== Flavobacterium johnsoniae rpsB (Small ribosomal subunit protein uS2) [A5FJG9] ==

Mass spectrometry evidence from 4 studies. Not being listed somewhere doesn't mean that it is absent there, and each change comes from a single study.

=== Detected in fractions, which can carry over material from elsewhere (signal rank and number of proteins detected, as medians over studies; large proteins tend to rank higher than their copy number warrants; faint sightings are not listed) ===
- cultured cells, 70S ribosomes — rank 4 of 81 (1 study)
- cultured cells, membranes — rank 20 of 1700 (2 studies, 8 to 33)
- cultured cells, outer membrane — rank 29 of 1800 (1 study)
- cultured cells, soluble fraction — rank 72 of 2400 (1 study)
- cultured cells, culture medium — rank 350 of 1200 (1 study)